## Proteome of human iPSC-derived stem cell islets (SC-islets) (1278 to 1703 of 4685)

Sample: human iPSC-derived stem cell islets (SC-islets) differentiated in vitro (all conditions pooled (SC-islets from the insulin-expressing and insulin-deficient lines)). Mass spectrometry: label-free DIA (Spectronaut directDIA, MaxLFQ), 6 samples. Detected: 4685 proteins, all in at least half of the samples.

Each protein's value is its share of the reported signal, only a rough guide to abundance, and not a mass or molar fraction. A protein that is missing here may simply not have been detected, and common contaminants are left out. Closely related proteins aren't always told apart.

Syntaxin-4 (STX4): 100 ppm; Gelsolin (GSN): 100 ppm; Cleavage and polyadenylation specificity factor subunit 7 (CPSF7): 100 ppm; COP9 signalosome complex subunit 1 (GPS1): 100 ppm; Very-long-chain enoyl-CoA reductase (TECR): 100 ppm; Coiled-coil domain-containing protein 25 (CCDC25): 100 ppm; Dual specificity mitogen-activated protein kinase kinase 2 (MAP2K2): 100 ppm; Metaxin-2 (MTX2): 100 ppm; RNA-binding protein RO60 (RO60): 100 ppm; N-sulphoglucosamine sulphohydrolase (SGSH): 100 ppm; Copine-1 (CPNE1): 100 ppm; Interferon-inducible double-stranded RNA-dependent protein kinase activator A (PRKRA): 100 ppm; Immunoglobulin-binding protein 1 (IGBP1): 100 ppm; Adapter molecule crk (CRK): 100 ppm; Vacuolar protein sorting-associated protein 29 (VPS29): 100 ppm; Non-selective voltage-gated ion channel VDAC3 (VDAC3): 100 ppm; Methionine--tRNA ligase, cytoplasmic (MARS1): 100 ppm; Histone deacetylase complex subunit SAP18 (SAP18): 100 ppm; Serine/threonine-protein phosphatase PP1-gamma catalytic subunit (PPP1CC): 100 ppm; Probable ATP-dependent RNA helicase DDX46 (DDX46): 100 ppm; Junctional adhesion molecule A (F11R): 100 ppm; Signal recognition particle subunit SRP54 (SRP54): 100 ppm; L-aminoadipate-semialdehyde dehydrogenase-phosphopantetheinyl transferase (AASDHPPT): 100 ppm; RNA polymerase II-associated factor 1 homolog (PAF1): 100 ppm; Thioredoxin reductase 1, cytoplasmic (TXNRD1): 100 ppm; Abscission/NoCut checkpoint regulator (ZFYVE19): 99 ppm.
Dihydrolipoyllysine-residue acetyltransferase component of pyruvate dehydrogenase complex, mitochondrial (DLAT): 99 ppm; Telomeric repeat-binding factor 2-interacting protein 1 (TERF2IP): 99 ppm; Large ribosomal subunit protein mL40 (MRPL40): 99 ppm; Retrotransposon Gag-like protein 8C (RTL8C/RTL8A): 99 ppm; Large ribosomal subunit protein mL53 (MRPL53): 99 ppm; Transmembrane emp24 domain-containing protein 5 (TMED5): 99 ppm; Coatomer subunit delta (ARCN1): 99 ppm; Small ribosomal subunit protein bS6m (MRPS6): 98 ppm; Putative RNA-binding protein 15B (RBM15B): 98 ppm; Eukaryotic translation initiation factor 3 subunit J (EIF3J): 98 ppm; 14 kDa phosphohistidine phosphatase (PHPT1): 98 ppm; AP-2 complex subunit sigma (AP2S1): 98 ppm; Host cell factor 1 (HCFC1): 98 ppm; Shootin-1 (SHTN1): 98 ppm; Sialidase-1 (NEU1): 98 ppm; N-alpha-acetyltransferase 15, NatA auxiliary subunit (NAA15): 97 ppm; Replication protein A 70 kDa DNA-binding subunit (RPA1): 97 ppm; Disks large-associated protein 4 (DLGAP4): 97 ppm; NAD-dependent malic enzyme, mitochondrial (ME2): 97 ppm; Phosphoribosyl pyrophosphate synthase-associated protein 2 (PRPSAP2): 97 ppm; Alpha-taxilin (TXLNA): 97 ppm; Serine/arginine repetitive matrix protein 1 (SRRM1): 97 ppm; Coiled-coil domain-containing protein 86 (CCDC86): 97 ppm; S-methyl-5'-thioadenosine phosphorylase (MTAP): 97 ppm; Acyl-protein thioesterase 1 (LYPLA1): 96 ppm; RNA binding protein fox-1 homolog 2 (RBFOX2): 96 ppm.
Actin-related protein 2/3 complex subunit 1A (ENSG00000284292): 96 ppm; Neuroendocrine convertase 2 (PCSK2): 96 ppm; 4-trimethylaminobutyraldehyde dehydrogenase (ALDH9A1): 96 ppm; LEM domain-containing protein 2 (LEMD2): 96 ppm; Isoform of Q96I15, Selenocysteine lyase (SCLY): 96 ppm; Basal cell adhesion molecule (BCAM): 96 ppm; Protein SEC13 homolog (SEC13): 96 ppm; AP-1 complex subunit beta-1 (AP1B1): 96 ppm; Peptidyl-prolyl cis-trans isomerase FKBP10 (FKBP10): 96 ppm; MICOS complex subunit MIC26 (APOO): 96 ppm; Serine/threonine-protein kinase VRK1 (VRK1): 96 ppm; Protein PRRC1 (PRRC1): 96 ppm; Superkiller complex protein 8 (SKIC8): 95 ppm; Ran-binding protein 3 (RANBP3): 95 ppm; Ubiquilin-2 (UBQLN2): 95 ppm; 26S proteasome non-ATPase regulatory subunit 6 (PSMD6): 95 ppm; Dystroglycan 1 (DAG1): 95 ppm; Cancer-related nucleoside-triphosphatase (NTPCR): 95 ppm; Serine/arginine repetitive matrix protein 2 (SRRM2): 95 ppm; Tubulin gamma-1 chain (TUBG1): 95 ppm; ATP synthase peripheral stalk subunit b, mitochondrial (ATP5PB): 95 ppm; Laminin subunit beta-1 (LAMB1): 95 ppm; Ragulator complex protein LAMTOR3 (LAMTOR3): 94 ppm; Gamma-taxilin (TXLNG): 94 ppm; von Willebrand factor A domain-containing protein 5B2 (VWA5B2): 94 ppm; Prostaglandin E synthase 3 (PTGES3): 94 ppm.
Periplakin (PPL): 94 ppm; Slit homolog 1 protein (SLIT1): 93 ppm; Bcl-2-like protein 13 (BCL2L13): 93 ppm; Double-stranded RNA-specific adenosine deaminase (ADAR): 93 ppm; Alpha-soluble NSF attachment protein (NAPA): 93 ppm; DNA topoisomerase 1 (TOP1): 93 ppm; CD276 antigen (CD276): 93 ppm; Cytoplasmic dynein 1 intermediate chain 2 (DYNC1I2): 93 ppm; Density-regulated protein (DENR): 93 ppm; Nucleolar transcription factor 1 (UBTF): 93 ppm; Ubiquitin-conjugating enzyme E2 R1 (CDC34): 93 ppm; Aminopeptidase B (RNPEP): 93 ppm; Ras-related protein Rab-14 (RAB14): 92 ppm; Mitogen-activated protein kinase kinase kinase 11 (MAP3K11): 92 ppm; Diphosphoinositol polyphosphate phosphohydrolase 3-beta (NUDT11): 92 ppm; Probable ATP-dependent RNA helicase DDX6 (DDX6): 92 ppm; AP-3 complex subunit beta-1 (AP3B1): 92 ppm; Cingulin (CGN): 92 ppm; Adipocyte plasma membrane-associated protein (APMAP): 92 ppm; Mitochondrial import inner membrane translocase subunit Tim13 (TIMM13): 92 ppm; Disks large homolog 1 (DLG1): 92 ppm; RNA-binding protein 25 (RBM25): 91 ppm; Ras-related protein Rab-10 (RAB10): 91 ppm; Transmembrane 9 superfamily member 3 (TM9SF3): 91 ppm; Intraflagellar transport protein 27 homolog (IFT27): 91 ppm; Large ribosomal subunit protein mL43 (MRPL43): 91 ppm.
Transmembrane protein 33 (TMEM33): 91 ppm; Nucleoporin Nup43 (NUP43): 91 ppm; Glutathione S-transferase Mu 3 (GSTM3): 91 ppm; Collagen triple helix repeat-containing protein 1 (CTHRC1): 91 ppm; NEDD8-activating enzyme E1 catalytic subunit (UBA3): 91 ppm; AP-2 complex subunit alpha-2 (AP2A2): 91 ppm; Large ribosomal subunit protein uL13 (RPL13A): 91 ppm; F-box only protein 22 (FBXO22): 91 ppm; Cell adhesion molecule 1 (CADM1): 90 ppm; Beta-galactoside alpha-2,6-sialyltransferase 1 (ST6GAL1): 90 ppm; Torsin-1A-interacting protein 1 (TOR1AIP1): 90 ppm; Perilipin-2 (PLIN2): 90 ppm; NADH dehydrogenase [ubiquinone] 1 alpha subcomplex subunit 7 (NDUFA7): 90 ppm; Ragulator complex protein LAMTOR1 (LAMTOR1): 89 ppm; PEST proteolytic signal-containing nuclear protein (PCNP): 89 ppm; Phosphopentomutase (PGM2): 89 ppm; Glutathione S-transferase A4 (GSTA4): 89 ppm; Partner of Y14 and mago (PYM1): 89 ppm; Coiled-coil domain-containing protein 12 (CCDC12): 89 ppm; U4/U6 small nuclear ribonucleoprotein Prp31 (PRPF31): 89 ppm; DnaJ homolog subfamily B member 1 (DNAJB1): 89 ppm; Small subunit processome component 20 homolog (UTP20): 89 ppm; Integrin-linked kinase-associated serine/threonine phosphatase 2C (ILKAP): 89 ppm; Myosin light chain 6B (MYL6B): 89 ppm; Cofilin-2 (CFL2): 89 ppm; Dipeptidyl peptidase 4 (DPP4): 89 ppm.
UTP--glucose-1-phosphate uridylyltransferase (UGP2): 89 ppm; Adenosine 5'-monophosphoramidase HINT2 (HINT2): 89 ppm; Vasodilator-stimulated phosphoprotein (VASP): 89 ppm; Glycine amidinotransferase, mitochondrial (GATM): 88 ppm; Heme oxygenase 2 (HMOX2): 88 ppm; Malectin (MLEC): 88 ppm; Nuclear pore membrane glycoprotein 210 (NUP210): 88 ppm; Serine/threonine-protein phosphatase 5 (PPP5C): 88 ppm; Homeobox protein cut-like 1 (CUX1): 88 ppm; La-related protein 1 (LARP1): 88 ppm; Ribonucleoprotein PTB-binding 1 (RAVER1): 88 ppm; Beta-1,4-glucuronyltransferase 1 (B4GAT1): 88 ppm; 26S proteasome non-ATPase regulatory subunit 9 (PSMD9): 88 ppm; Inactive C-alpha-formylglycine-generating enzyme 2 (SUMF2): 88 ppm; Kinase D-interacting substrate of 220 kDa (KIDINS220): 88 ppm; EF-hand domain-containing protein D2 (EFHD2): 87 ppm; Methylosome protein WDR77 (WDR77): 87 ppm; Short/branched chain specific acyl-CoA dehydrogenase, mitochondrial (ACADSB): 87 ppm; Double-stranded RNA-binding protein Staufen homolog 1 (STAU1): 87 ppm; Protein phosphatase methylesterase 1 (PPME1): 87 ppm; Mannosyl-oligosaccharide glucosidase (MOGS): 87 ppm; UDP-glucose:glycoprotein glucosyltransferase 1 (UGGT1): 87 ppm; FACT complex subunit SPT16 (SUPT16H): 87 ppm; Normal mucosa of esophagus-specific gene 1 protein (NMES1): 87 ppm; Carboxypeptidase D (CPD): 87 ppm; Rho GTPase-activating protein 1 (ARHGAP1): 86 ppm.
HLA class I histocompatibility antigen, A alpha chain (HLA-A): 86 ppm; Pyrroline-5-carboxylate reductase 1, mitochondrial (PYCR1): 86 ppm; Synaptosomal-associated protein 23 (SNAP23): 86 ppm; Methyl-CpG-binding domain protein 3 (MBD3): 86 ppm; Microtubule-associated protein RP/EB family member 3 (MAPRE3): 86 ppm; GMP synthase [glutamine-hydrolyzing] (GMPS): 86 ppm; Quinone oxidoreductase PIG3 (TP53I3): 86 ppm; Dual specificity protein phosphatase 23 (DUSP23): 86 ppm; Cytosolic Fe-S cluster assembly factor NUBP1 (NUBP1): 86 ppm; Probable E3 ubiquitin-protein ligase IRF2BPL (IRF2BPL): 86 ppm; 26S proteasome regulatory subunit 7 (PSMC2): 86 ppm; Cysteine-rich protein 1 (CRIP1): 86 ppm; Negative elongation factor E (NELFE): 86 ppm; Protein phosphatase 1A (PPM1A): 86 ppm; Casein kinase I isoform epsilon (CSNK1E): 86 ppm; Tubulin-folding cofactor B (TBCB): 86 ppm; c-Myc-binding protein (MYCBP): 86 ppm; Prenylcysteine oxidase 1 (PCYOX1): 86 ppm; Probable carboxypeptidase X1 (CPXM1): 85 ppm; NADH-cytochrome b5 reductase 1 (CYB5R1): 85 ppm; Serine/threonine-protein phosphatase 4 regulatory subunit 2 (PPP4R2): 85 ppm; SWI/SNF-related matrix-associated actin-dependent regulator of chromatin subfamily E member 1 (SMARCE1): 85 ppm; eIF5-mimic protein 2 (BZW1): 84 ppm; Eukaryotic translation initiation factor 3 subunit K (EIF3K): 84 ppm; Ribonuclease H2 subunit C (RNASEH2C): 84 ppm; Glycerol-3-phosphate phosphatase (PGP): 84 ppm.
Alpha-centractin (ACTR1A): 84 ppm; 5'-3' exoribonuclease 2 (XRN2): 84 ppm; tRNA methyltransferase 10 homolog C (TRMT10C): 84 ppm; RNA-binding protein with serine-rich domain 1 (RNPS1): 84 ppm; Peptidyl-prolyl cis-trans isomerase FKBP4 (FKBP4): 84 ppm; OX-2 membrane glycoprotein (CD200): 84 ppm; 3-hydroxyacyl-CoA dehydrogenase type-2 (HSD17B10): 84 ppm; Eukaryotic translation initiation factor 3 subunit I (EIF3I): 84 ppm; Syntaxin-10 (STX10): 83 ppm; Interferon-induced transmembrane protein 3 (IFITM3): 83 ppm; Thymosin beta-15A (TMSB15A/TMSB15B): 83 ppm; Diablo IAP-binding mitochondrial protein (DIABLO): 83 ppm; Glutamyl-tRNA(Gln) amidotransferase subunit C, mitochondrial (ENSG00000111780): 83 ppm; DNA fragmentation factor subunit alpha (DFFA): 83 ppm; Lysosomal acid glucosylceramidase (GBA1): 83 ppm; Microtubule-associated tumor suppressor 1 (MTUS1): 83 ppm; Glutathione S-transferase LANCL1 (LANCL1): 83 ppm; Zinc phosphodiesterase ELAC protein 2 (ELAC2): 83 ppm; LysM and putative peptidoglycan-binding domain-containing protein 2 (LYSMD2): 82 ppm; Ribosome-recycling factor, mitochondrial (MRRF): 82 ppm; Ribosomal protein S6 kinase alpha-3 (RPS6KA3): 82 ppm; ATP-dependent 6-phosphofructokinase, muscle type (PFKM): 82 ppm; Tyrosine-protein phosphatase non-receptor type 1 (PTPN1): 82 ppm; Exocyst complex component 7 (EXOC7): 82 ppm; Structural maintenance of chromosomes flexible hinge domain-containing protein 1 (SMCHD1): 82 ppm; Unconventional myosin-VI (MYO6): 82 ppm.
Succinate--CoA ligase [GDP-forming] subunit beta, mitochondrial (SUCLG2): 82 ppm; Ras suppressor protein 1 (RSU1): 82 ppm; Nesprin-2 (SYNE2): 82 ppm; Coiled-coil domain-containing protein 6 (CCDC6): 82 ppm; Protein farnesyltransferase/geranylgeranyltransferase type-1 subunit alpha (FNTA): 82 ppm; Abl interactor 1 (ABI1): 82 ppm; Cleavage stimulation factor subunit 1 (CSTF1): 82 ppm; Dipeptidyl peptidase 2 (DPP7): 82 ppm; Cytoplasmic dynein 1 light intermediate chain 1 (DYNC1LI1): 81 ppm; AP-1 complex subunit gamma-1 (AP1G1): 81 ppm; Frataxin, mitochondrial (FXN): 81 ppm; Ribose-phosphate pyrophosphokinase 2 (PRPS2): 81 ppm; Isoleucine--tRNA ligase, mitochondrial (IARS2): 81 ppm; Cytotoxic granule associated RNA binding protein TIA1 (TIA1): 81 ppm; THO complex subunit 7 (THOC7): 81 ppm; Ataxin-10 (ATXN10): 81 ppm; Protein NDRG1 (NDRG1): 81 ppm; UBX domain-containing protein 7 (UBXN7): 81 ppm; Serine-threonine kinase receptor-associated protein (STRAP): 81 ppm; Platelet-activating factor acetylhydrolase IB subunit beta (PAFAH1B1): 80 ppm; Tetratricopeptide repeat protein 1 (TTC1): 80 ppm; NADH dehydrogenase [ubiquinone] iron-sulfur protein 2, mitochondrial (NDUFS2): 80 ppm; Actin-related protein 2 (ACTR2): 80 ppm; Large ribosomal subunit protein uL29m (MRPL47): 80 ppm; ADP/ATP translocase 1 (SLC25A4): 80 ppm; Coronin-1B (CORO1B): 80 ppm.
Ubiquitin-like protein 4A (UBL4A): 80 ppm; Tyrosine-protein phosphatase non-receptor type 11 (PTPN11): 79 ppm; Protein PRRC2A (PRRC2A): 79 ppm; Sulfotransferase 1A1 (SULT1A1): 79 ppm; Pyridoxal-dependent decarboxylase domain-containing protein 1 (PDXDC1): 79 ppm; Homeobox protein Meis1 (MEIS1): 79 ppm; Cold shock domain-containing protein E1 (CSDE1): 79 ppm; Vesicle transport through interaction with t-SNAREs homolog 1B (VTI1B): 79 ppm; Very long-chain specific acyl-CoA dehydrogenase, mitochondrial (ACADVL): 79 ppm; Zinc finger protein 830 (ZNF830): 79 ppm; Syntaxin-2 (STX2): 79 ppm; Myelin basic protein (MBP): 78 ppm; Zinc finger protein ubi-d4 (DPF2): 78 ppm; Phosphatidylinositol 5-phosphate 4-kinase type-2 gamma (PIP4K2C): 78 ppm; Mitogen-activated protein kinase 1 (MAPK1): 78 ppm; PDZ and LIM domain protein 5 (PDLIM5): 78 ppm; Protein RUFY3 (RUFY3): 78 ppm; Protein SON (SON): 78 ppm; Methylcrotonoyl-CoA carboxylase beta chain, mitochondrial (MCCC2): 78 ppm; Peptidyl-prolyl cis-trans isomerase H (PPIH): 77 ppm; SAFB-like transcription modulator (SLTM): 77 ppm; Glycine--tRNA ligase (GARS1): 77 ppm; Syndecan-2 (SDC2): 77 ppm; UDP-glucose 4-epimerase (GALE): 77 ppm; Nuclear pore complex protein Nup93 (NUP93): 77 ppm; Nuclear respiratory factor 1 (NRF1): 77 ppm.
DCN1-like protein 1 (DCUN1D1): 77 ppm; General transcription factor IIF subunit 1 (GTF2F1): 77 ppm; Nectin-2 (NECTIN2): 77 ppm; Ubiquitin-conjugating enzyme E2 A (UBE2A): 77 ppm; Ubiquitin carboxyl-terminal hydrolase isozyme L5 (UCHL5): 77 ppm; Elongation factor 1-alpha 2 (EEF1A2): 77 ppm; Coatomer subunit zeta-1 (COPZ1): 77 ppm; Negative elongation factor C/D (NELFCD): 77 ppm; Putative WAS protein family homolog 3 (WASH3P/WASH2P): 77 ppm; 17S U2 SnRNP complex component HTATSF1 (HTATSF1): 77 ppm; Destrin (DSTN): 77 ppm; Replication factor C subunit 4 (RFC4): 77 ppm; U2 small nuclear ribonucleoprotein B'' (SNRPB2): 76 ppm; Phosphatase and actin regulator 4 (PHACTR4): 76 ppm; Stalled ribosome sensor GCN1 (GCN1): 76 ppm; Glucosamine-6-phosphate deaminase 1 (GNPDA1): 76 ppm; Cadherin-1 (CDH1): 76 ppm; NADH dehydrogenase [ubiquinone] 1 alpha subcomplex assembly factor 4 (NDUFAF4): 76 ppm; BolA-like protein 2 (BOLA2): 76 ppm; Syntaxin-12 (STX12): 76 ppm; Lipolysis-stimulated lipoprotein receptor (LSR): 75 ppm; ATP-binding cassette sub-family E member 1 (ABCE1): 75 ppm; C1q-related factor (C1QL1): 75 ppm; CDK5 regulatory subunit-associated protein 3 (CDK5RAP3): 75 ppm; Small ribosomal subunit protein mS26 (MRPS26): 75 ppm; mRNA cap guanine-N(7) methyltransferase (RNMT): 75 ppm.
TP53-binding protein 1 (TP53BP1): 75 ppm; Multifunctional protein CAD (CAD): 74 ppm; Peripheral plasma membrane protein CASK (CASK): 74 ppm; Eukaryotic translation initiation factor 2 subunit 1 (EIF2S1): 74 ppm; FAS-associated factor 2 (FAF2): 74 ppm; Matrix-remodeling-associated protein 7 (MXRA7): 74 ppm; Eukaryotic translation initiation factor 3 subunit B (EIF3B): 74 ppm; Protein transport protein Sec23B (SEC23B): 74 ppm; Histone chaperone ASF1A (ASF1A): 74 ppm; 5-hydroxymethyl-dUMP N-hydrolase (DNPH1): 74 ppm; HCLS1-associated protein X-1 (HAX1): 74 ppm; cAMP-dependent protein kinase type II-alpha regulatory subunit (PRKAR2A): 74 ppm; Copper transport protein ATOX1 (ATOX1): 74 ppm; Calcineurin B homologous protein 1 (CHP1): 73 ppm; Receptor-type tyrosine-protein phosphatase-like N (PTPRN): 73 ppm; Large neutral amino acids transporter small subunit 2 (SLC7A8): 73 ppm; Pre-mRNA-processing factor 19 (PRPF19): 73 ppm; Beta-hexosaminidase subunit alpha (HEXA): 73 ppm; Cadherin-17 (CDH17): 73 ppm; Laminin subunit gamma-1 (LAMC1): 73 ppm; Ribosomal L1 domain-containing protein 1 (RSL1D1): 73 ppm; Dehydrogenase/reductase SDR family member 7 (DHRS7): 73 ppm; Bleomycin hydrolase (BLMH): 73 ppm; Haloacid dehalogenase-like hydrolase domain-containing 5 (HDHD5): 72 ppm; Coagulation factor X (F10): 72 ppm; Alpha-L-iduronidase (IDUA): 72 ppm.
Nucleoredoxin (NXN): 72 ppm; Histone deacetylase 2 (HDAC2): 72 ppm; Nucleoporin NUP35 (NUP35): 72 ppm; Plectin (PLEC): 72 ppm; Signal peptidase complex catalytic subunit SEC11A (SEC11A): 72 ppm; Presequence protease, mitochondrial (PITRM1): 71 ppm; Methylosome subunit pICln (CLNS1A): 71 ppm; Golgin subfamily A member 7 (GOLGA7): 71 ppm; RNA-binding protein 42 (RBM42): 71 ppm; Vacuolar protein sorting-associated protein 4A (VPS4A): 71 ppm; Branched-chain-amino-acid aminotransferase, cytosolic (BCAT1): 71 ppm; ELAV-like protein 2 (ELAVL2): 71 ppm; Kinesin light chain 4 (KLC4): 71 ppm; Mitochondrial-processing peptidase subunit alpha (PMPCA): 71 ppm; Thioredoxin-related transmembrane protein 1 (TMX1): 71 ppm; Arfaptin-1 (ARFIP1): 71 ppm; Phosphatidylinositol transfer protein alpha isoform (PITPNA): 70 ppm; E3 ubiquitin-protein ligase BRE1A (RNF20): 70 ppm; Persulfide dioxygenase ETHE1, mitochondrial (ETHE1): 70 ppm; Oligoribonuclease, mitochondrial (REXO2): 70 ppm; Aminopeptidase N (ANPEP): 70 ppm; Importin-9 (IPO9): 70 ppm; DNA-directed RNA polymerases I and III subunit RPAC2 (POLR1D): 70 ppm; DNA topoisomerase 2-beta (TOP2B): 70 ppm; Ester hydrolase C11orf54 (C11orf54): 70 ppm; Deoxycytidine kinase (DCK): 70 ppm.
Heat shock protein 105 kDa (HSPH1): 70 ppm; Calmegin (CLGN): 70 ppm; Cyclin-dependent kinase 1 (CDK1): 69 ppm; Moesin (MSN): 69 ppm; Saccharopine dehydrogenase-like oxidoreductase (SCCPDH): 69 ppm; DNA ligase 3 (LIG3): 69 ppm; GPI-anchor transamidase component PIGS (PIGS): 69 ppm; [Pyruvate dehydrogenase (acetyl-transferring)] kinase isozyme 3, mitochondrial (PDK3): 69 ppm; Charged multivesicular body protein 2a (CHMP2A): 69 ppm; Bifunctional 3'-phosphoadenosine 5'-phosphosulfate synthase 1 (PAPSS1): 69 ppm; Protein phosphatase 1B (PPM1B): 69 ppm; Gamma-aminobutyric acid receptor-associated protein-like 2 (GABARAPL2): 69 ppm; Matrilin-2 (MATN2): 69 ppm; Tetratricopeptide repeat protein 19, mitochondrial (TTC19): 69 ppm; Survival of motor neuron-related-splicing factor 30 (SMNDC1): 69 ppm; DNA mismatch repair protein Msh2 (MSH2): 69 ppm; TSC22 domain family protein 1 (TSC22D1): 69 ppm; Charged multivesicular body protein 1a (CHMP1A): 69 ppm; Protein MIX23 (MIX23): 69 ppm; Stromal interaction molecule 1 (STIM1): 69 ppm; Caspase-3 (CASP3): 68 ppm; Tight junction protein 1 (TJP1): 68 ppm; Proteasome inhibitor PI31 subunit (PSMF1): 68 ppm; Synaptosomal-associated protein 29 (SNAP29): 68 ppm; RNA-binding protein 7 (RBM7): 68 ppm; DNA repair protein RAD50 (RAD50): 68 ppm.
Nidogen-1 (NID1): 68 ppm; Peptidyl-prolyl cis-trans isomerase C (PPIC): 68 ppm; Large ribosomal subunit protein mL49 (MRPL49): 68 ppm; Prolyl 4-hydroxylase subunit alpha-1 (P4HA1): 68 ppm; Pre-mRNA-splicing factor SYF1 (XAB2): 68 ppm; ATP synthase F(0) complex subunit g, mitochondrial (ATP5MG): 68 ppm; Carboxypeptidase Q (CPQ): 68 ppm; Ubiquitin carboxyl-terminal hydrolase 7 (USP7): 68 ppm; WASH complex subunit 2C (WASHC2C): 67 ppm; cAMP-dependent protein kinase catalytic subunit beta (PRKACB): 67 ppm; Integrin alpha-6 (ITGA6): 67 ppm; NADH dehydrogenase [ubiquinone] 1 alpha subcomplex subunit 9, mitochondrial (NDUFA9): 67 ppm; Structural maintenance of chromosomes protein 1A (SMC1A): 67 ppm; Ubiquitin-fold modifier-conjugating enzyme 1 (UFC1): 67 ppm; Protein FAM3C (FAM3C): 66 ppm; E3 ubiquitin-protein ligase NEDD4-like (NEDD4L): 66 ppm; Glutaminase kidney isoform, mitochondrial (GLS): 66 ppm; Small ribosomal subunit protein mS25 (MRPS25): 66 ppm; Histone deacetylase 1 (HDAC1): 66 ppm; 2-oxoisovalerate dehydrogenase subunit alpha, mitochondrial (BCKDHA): 66 ppm; AP-2 complex subunit beta (AP2B1): 66 ppm; Spliceosome associated factor 3, U4/U6 recycling protein (SART3): 66 ppm; V-type proton ATPase subunit H (ATP6V1H): 66 ppm; Pyruvate dehydrogenase protein X component, mitochondrial (PDHX): 66 ppm; Importin-7 (IPO7): 66 ppm; Zinc transporter ZIP10 (SLC39A10): 66 ppm.
NADH dehydrogenase [ubiquinone] 1 alpha subcomplex subunit 8 (NDUFA8): 66 ppm; Prolyl endopeptidase (PREP): 66 ppm; Large ribosomal subunit protein uL11m (MRPL11): 66 ppm; Cyclic AMP-responsive element-binding protein 1 (CREB1): 65 ppm; Exosome complex component RRP41 (EXOSC4): 65 ppm; Iron-sulfur cluster assembly 2 homolog, mitochondrial (ISCA2): 65 ppm; HLA class II histocompatibility antigen gamma chain (CD74): 65 ppm; Phosphoenolpyruvate carboxykinase [GTP], mitochondrial (PCK2): 65 ppm; Peptidyl-prolyl cis-trans isomerase FKBP11 (FKBP11): 65 ppm; Isochorismatase domain-containing protein 1 (ISOC1): 65 ppm; Protein scribble homolog (SCRIB): 65 ppm; U5 small nuclear ribonucleoprotein TSSC4 (TSSC4): 65 ppm; U4/U6 small nuclear ribonucleoprotein Prp3 (PRPF3): 65 ppm; Methyl-CpG-binding protein 2 (MECP2): 65 ppm; Transmembrane protein 205 (TMEM205): 65 ppm; Osteoclast-stimulating factor 1 (OSTF1): 65 ppm; Ubiquitin/ISG15-conjugating enzyme E2 L6 (UBE2L6): 65 ppm; Biorientation of chromosomes in cell division protein 1 (BOD1): 65 ppm; Protein CutA (CUTA): 65 ppm; Neurabin-2 (PPP1R9B): 65 ppm; RNA-binding protein MEX3D (MEX3D): 65 ppm; Lipid scramblase CLPTM1L (CLPTM1L): 65 ppm; 2',3'-cyclic-nucleotide 3'-phosphodiesterase (CNP): 64 ppm; 26S proteasome non-ATPase regulatory subunit 12 (PSMD12): 64 ppm; Small nuclear ribonucleoprotein Sm D1 (SNRPD1): 64 ppm; Plasma protease C1 inhibitor (SERPING1): 64 ppm.
DNA-directed RNA polymerase II subunit RPB4 (POLR2D): 64 ppm; N-acetylgalactosamine-6-sulfatase (GALNS): 64 ppm; Echinoderm microtubule-associated protein-like 4 (EML4): 64 ppm; Mitochondrial proton/calcium exchanger protein (LETM1): 64 ppm; Solute carrier family 2, facilitated glucose transporter member 3 (SLC2A3): 64 ppm; Sperm-associated antigen 7 (SPAG7): 64 ppm; RNA cytosine C(5)-methyltransferase NSUN2 (NSUN2): 64 ppm; DNA-directed RNA polymerase II subunit GRINL1A, isoforms 4/5 (POLR2M): 64 ppm; Epiplakin (EPPK1): 64 ppm; Proteasome subunit beta type-1 (PSMB1): 64 ppm.